**Plasmodium falciparum PF3D7_1137300 – CLPTM1 domain-containing protein, putative**

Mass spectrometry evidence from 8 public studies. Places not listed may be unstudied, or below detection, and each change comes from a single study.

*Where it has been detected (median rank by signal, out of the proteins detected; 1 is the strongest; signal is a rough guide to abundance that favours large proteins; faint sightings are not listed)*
* gametocytes  #280 of 4300 (1 study)
* cultured cells  #320 of 3500 (3 studies, 300 to 550)
* cultured cells (Plasmodium falciparum with Homo sapiens)  #640 of 2500 (1 study)
* asexual blood stage (Plasmodium falciparum with Homo sapiens)  #1300 of 5900 (1 study)
* stage V gametocytes  #1100 of 2300 (1 study)

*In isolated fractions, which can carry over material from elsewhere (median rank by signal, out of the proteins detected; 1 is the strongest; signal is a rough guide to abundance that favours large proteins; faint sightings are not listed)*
* gametocytes, 45-60% sucrose fraction  #160 of 1700 (1 study)
* gametocytes, 35-45% sucrose fraction  #190 of 1700 (1 study)
* gametocytes, 25-35% sucrose fraction  #320 of 1600 (1 study)

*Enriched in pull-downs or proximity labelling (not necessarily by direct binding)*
* probe 1590 pull-down vs DMSO control — probe pull-downs from saponin-freed Plasmodium falciparum 3D7 blood-stage parasites — quantified only in probe 1590 (n=3)
* probe 1591 pull-down vs DMSO control — probe pull-downs from saponin-freed Plasmodium falciparum 3D7 blood-stage parasites — quantified only in probe 1591 (n=3)